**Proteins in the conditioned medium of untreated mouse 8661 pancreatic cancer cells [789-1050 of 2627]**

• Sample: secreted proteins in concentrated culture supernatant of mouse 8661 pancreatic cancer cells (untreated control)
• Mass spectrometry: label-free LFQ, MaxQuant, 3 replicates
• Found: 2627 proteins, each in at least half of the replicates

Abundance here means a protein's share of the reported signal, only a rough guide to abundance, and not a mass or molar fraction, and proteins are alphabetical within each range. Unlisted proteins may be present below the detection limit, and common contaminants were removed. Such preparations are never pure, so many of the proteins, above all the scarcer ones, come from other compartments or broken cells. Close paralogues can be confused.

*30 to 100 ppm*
Gene name	Annotated in
Aacs	cytoplasm and cytosol
Abce1	cytoplasm and mitochondrion
Acadvl	mitochondrion
Acin1	nucleus and nucleoplasm
Actl6a	nucleus
Adam15	endomembrane system and cell junction
Adgrl3	cell membrane and postsynaptic cell membrane
Adk	nucleus and cytoplasm
Adprh	
Adsl	
Akr1b8	cytoplasm
Akr1c13	
Aldoc	
Anp32e	cytoplasm and nucleus
Api5	nucleus and cytoplasm
Aprt	cytoplasm
Arcn1	cytoplasm and Golgi
Arhgap1	cytoplasm
Arpc3	cytoplasm and cytoskeleton
Asl	
Asns	
Asph	endoplasmic reticulum and sarcoplasmic reticulum membrane
Atp6v1a	cytoplasm and cytosol
Atp6v1b2	apical cell membrane and melanosome
Bche	secreted
Bsg	cell membrane and photoreceptor inner segment
Bub3	nucleus and chromosome
C1qbp	mitochondrion and nucleus
Cab39	cytoplasm
Carhsp1	cytoplasm and p-body
Cast	
Cat	peroxisome
Cav1	Golgi and cell membrane
Cbr1	cytoplasm
Cbx5	nucleus and chromosome
Cd47	cell membrane
Cd63	cell membrane and lysosome
Cdk5rap2	cytoplasm and cytoskeleton
Cdv3	cytoplasm
Celsr2	cell membrane
Cfl2	nucleus and cytoplasm
Chpf2	
Chst14	Golgi
Clic6	cytoplasm and cell membrane
Cnpy2	endoplasmic reticulum
Col5a1	secreted and extracellular space
Copb2	cytoplasm and cytosol
Copg1	cytoplasm and cytosol
Cops4	cytoplasm and nucleus
Coro1b	cytoplasm and cytoskeleton
Crip1	
Crk	cytoplasm and cell membrane
Cryz	cytoplasm
Cth	cytoplasm
Ctso	lysosome
Dars2	mitochondrion
Dcps	cytoplasm and nucleus
Dctn2	cytoplasm and cytoskeleton
Ddt	cytoplasm
Dhx15	nucleus and nucleolus
Dkc1	nucleus and nucleolus
Dld	mitochondrion and nucleus
Dnajb11	endoplasmic reticulum
Dnase2	lysosome
Dsp	cell junction and desmosome
Dync1i2	cytoplasm and cytoskeleton
Dync2h1	cytoplasm and cytoskeleton
Eif2s1	cytoplasm and stress granule
Eif3d	cytoplasm
Eif3e	cytoplasm and nucleus
Eif3f	cytoplasm
Eif3l	cytoplasm
Eif3m	cytoplasm
Eif4a3	nucleus and cytoplasm
Eif5	cytoplasm
Elavl1	cytoplasm and nucleus
Elob	nucleus
Eml2	cytoplasm and cytoskeleton
Enpp1	cell membrane and basolateral cell membrane
Erap1	endoplasmic reticulum
Farp1	cell membrane and synapse
Farsb	cytoplasm
Fbl	nucleus and nucleolus
Fgfrl1	cell membrane
Fh	mitochondrion and cytoplasm
Flii	nucleus and cytoplasm
Fut8	Golgi
G3bp2	cytoplasm and stress granule
G6pdx	cytoplasm and cytosol
Gdi1	cytoplasm and Golgi
Gfpt1	
Gfus	
Gla	lysosome
Glce	Golgi
Gspt1	
Gss	
Gsta1/Gsta2	
H1-1	nucleus and chromosome
H1-4	nucleus and chromosome
H6pd	endoplasmic reticulum
Hars1	cytoplasm
Hbegf	secreted and extracellular space
Hdlbp	cytoplasm and nucleus
Hnrnpa0	nucleus
Hnrnph1/Hnrnph2	nucleus and nucleoplasm
Hnrnpll	
Hs6st1	membrane
Icam1	membrane
Idh2	mitochondrion
Idua	lysosome
Igsf9	cell membrane and synapse
Il4r	cell membrane and secreted
Ilf2	nucleus and nucleolus
Impa1	cytoplasm
Ipo7	cytoplasm and nucleus
Ipo9	cytoplasm and nucleus
Itm2c	lysosome and cell membrane
Jpt2	cytoplasm and nucleus
Khdrbs1	nucleus and cytoplasm
Kiaa0319l	cytoplasmic granule membrane and Golgi
Kirrel1	cell membrane
Lactb2	mitochondrion
Lad1	secreted and extracellular space
Lamp2	lysosome and endosome membrane
Lars1	cytoplasm
Lcn2	secreted and cytoplasmic granule lumen
Lima1	cytoplasm and cell junction
Loxl2	secreted and extracellular space
Lpp	nucleus and cytoplasm
Lsm8	nucleus
Magohb/Magoh	nucleus
Manf	secreted and endoplasmic reticulum
Mcm2	nucleus and chromosome
Mcm3	nucleus and chromosome
Mcm6	nucleus and chromosome
Mia3	endoplasmic reticulum
Mri1	cytoplasm and nucleus
Mt1	
Mt2	
Myrf	endoplasmic reticulum and nucleus
Nampt	nucleus and cytoplasm
Naxe	mitochondrion and secreted
Ndst1	Golgi
Nedd4	cytoplasm and nucleus
Nherf1	cytoplasm and apical cell membrane
Niban1	cytoplasm and membrane
Nop58	nucleus and nucleolus
Nrdc	mitochondrion and cell projection
Nt5c	cytoplasm
Nt5e	cell membrane
Nudc	cytoplasm and cytoskeleton
Nutf2	cytoplasm and cytosol
Oat	mitochondrion
Otub1	cytoplasm
Pacsin2	cytoplasm and cytoskeleton
Padi2	cytoplasm
Pafah1b1	cytoplasm and cytoskeleton
Pafah1b2	cytoplasm
Paox	peroxisome and cytoplasm
Pcbd1	cytoplasm and nucleus
Pcdh7	
Pcdhga7	
Pdxk	cytoplasm and cytosol
Pitpna	cytoplasm and nucleus
Plcl1/Plcl2	cytoplasm
Plod3	rough endoplasmic reticulum and endoplasmic reticulum
Ppp2ca	cytoplasm and nucleus
Prdx3	mitochondrion and cytoplasm
Prnp	cell membrane and Golgi
Psmb4	cytoplasm and nucleus
Psmb7	cytoplasm and nucleus
Psmc3	cytoplasm and nucleus
Psmc4	cytoplasm and nucleus
Psmc5	cytoplasm and nucleus
Psmc6	cytoplasm and nucleus
Psmd13	
Psmd3	
Psmd5	
Ptbp1	nucleus
Ptms	
Ptpa	cytoplasm and nucleus
Pvr	
Qsox2	membrane
Rab11b/Rab11a	recycling endosome membrane and cytoplasmic vesicle
Rab1a	Golgi and endoplasmic reticulum
Rcn2	endoplasmic reticulum
Rgmb	cell membrane and membrane raft
Rhoa/Rhoc	cell membrane and cytoplasm
Rnmt	nucleus
Rock2	cytoplasm and cell membrane
Rpl23	cytoplasm
Rpl23a	cytoplasm and nucleus
Rpl24	cytoplasm
Rpl26	cytoplasm
Rpl27	cytoplasm and cytosol
Rpl31	cytoplasm
Rpl32	cytoplasm
Rpl9	cytoplasm
Rps14	cytoplasm and nucleus
Rps17	cytoplasm and nucleus
Rps21	cytoplasm and cytosol
Rps23	cytoplasm and cytosol
Rps26	cytoplasm and cytosol
Rps28	cytoplasm and cytosol
Rtcb	nucleus and cytoplasm
Ruvbl2	nucleus and nucleoplasm
S100a1	cytoplasm and sarcoplasmic reticulum
S100a10	
Sae1	nucleus
Scarf2	membrane
Selenop	secreted
Sema5a	membrane
Serpini1	secreted and cytoplasmic vesicle
Sf3a1	nucleus
Sf3b2	nucleus
Skp1	
Slc38a10	membrane
Slit2	secreted
Snrnp70	nucleus and nucleoplasm
Snrpa	nucleus
Snrpd2	cytoplasm and cytosol
Snrpd3	cytoplasm and cytosol
Sorbs2	cytoplasm and perinuclear region
Sri	cytoplasm and sarcoplasmic reticulum membrane
Srsf4	nucleus
Srsf6	nucleus
St3gal1	Golgi and secreted
Strap	cytoplasm and nucleus
Suox	mitochondrion
Tbca	cytoplasm and cytoskeleton
Tcof1	nucleus and nucleolus
Tes	cytoplasm and cell junction
Tgm2	cytoplasm and cytosol
Thop1	cytoplasm
Thrap3	nucleus and nucleoplasm
Tmod3	cytoplasm and cytoskeleton
Tmpo	nucleus and chromosome
Tnfrsf1a	cell membrane and Golgi
Tnfrsf1b	membrane
Tnfrsf21	cell membrane
Tnfrsf23	cell membrane
Tnfsf9	membrane
Tnpo1	cytoplasm and nucleus
Tor1a	endoplasmic reticulum and nucleus
Tor1b	endoplasmic reticulum and nucleus
Tor2a	endoplasmic reticulum
Tor3a	cytoplasm and endoplasmic reticulum
Tpm2	cytoplasm and cytoskeleton
Tra2b	nucleus
Ttll12	cytoplasm and midbody
Tubb6	cytoplasm and cytoskeleton
Twf1	cytoplasm and cytoskeleton
Txndc17	cytoplasm
Ube2v1/Ube2v2	nucleus
Ugt1a7	endoplasmic reticulum
Vapa	endoplasmic reticulum and cell membrane
Vasp	cytoplasm and cytoskeleton
Vat1	cytoplasm and mitochondrion
Vps26a	cytoplasm and endosome membrane
Wars1	cytoplasm
Wnk1	cytoplasm and nucleus
Xpnpep1	cytoplasm and cytosol